Title: Metabolite changes in mouse macrophages 4 h after engulfing heat-killed Citrobacter rodentium, positive-ion LC-MS

Macrophages differentiated from mouse bone marrow were fed heat-killed, 13C-labelled Citrobacter rodentium, a Gram-negative bacterium that infects the mouse colon. After a 5-minute uptake, unbound bacteria were washed off, and cells were harvested 4 hours later and compared with untreated controls. Activated macrophages commonly induce polyamine synthesis and shift how they use fatty acids and amino acids.

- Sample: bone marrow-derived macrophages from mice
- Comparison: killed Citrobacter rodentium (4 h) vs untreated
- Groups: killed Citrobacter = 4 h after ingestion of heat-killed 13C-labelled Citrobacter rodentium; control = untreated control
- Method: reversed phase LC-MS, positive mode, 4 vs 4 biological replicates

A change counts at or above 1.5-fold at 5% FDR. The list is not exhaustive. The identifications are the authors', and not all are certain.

Of 55 compounds tested, 10 were higher and 11 lower in “killed Citrobacter” than in “control”.

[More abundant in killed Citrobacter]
compound,factor,replicates agreeing
Putrescine,19-fold,4/4
Valine,11-fold,4/4
S-Adenosylmethionine,6-fold,4/4
Glutamic acid,3.2-fold,4/4
gamma-Glutamylcysteine,3-fold,4/4
CAR 3:0,2.9-fold,4/4
Carnitine,2.9-fold,4/4
CAR 5:0,2.7-fold,4/4
NAD+,1.7-fold,4/4
Tryptophan,1.7-fold,4/4

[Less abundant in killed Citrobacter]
name,factor,replicates agreeing
Indole-3-acetic acid,17-fold,2/2
Cytosine,15-fold,4/4
Guanidoacetic acid,4.3-fold,4/4
Spermine,4-fold,4/4
Creatinine,3.4-fold,4/4
CAR 16:0,2.5-fold,4/4
CAR 14:0,2.2-fold,4/4
Creatine,1.9-fold,4/4
CAR 18:1,1.9-fold,4/4
CAR 18:0,1.8-fold,4/4
CAR 18:2,1.5-fold,4/4

Putrescine rises about 19-fold and S-adenosylmethionine 6-fold, consistent with activation of polyamine metabolism. Short-chain acylcarnitines (CAR 3:0, CAR 5:0) and free carnitine increase, while long-chain acylcarnitines and the creatine pathway metabolites guanidoacetic acid, creatine and creatinine decrease. Metabolites released from the digested bacteria themselves may contribute to some increases, such as valine.